# PRKACB Protein kinase cAMP-activated catalytic subunit beta in Chlorocebus sabaeus

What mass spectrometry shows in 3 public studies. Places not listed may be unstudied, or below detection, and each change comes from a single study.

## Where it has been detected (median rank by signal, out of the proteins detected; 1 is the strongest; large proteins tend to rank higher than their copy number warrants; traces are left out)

  COS-7 cells  no. 1600 of 7900 (1 study)
  Vero E6 cells (Chlorocebus sabaeus with Severe acute respiratory syndrome coronavirus 2)  no. 2100 of 5300 (2 studies, 1700 to 2600)
  Vero E6 cells  no. 2700 of 6100 (1 study)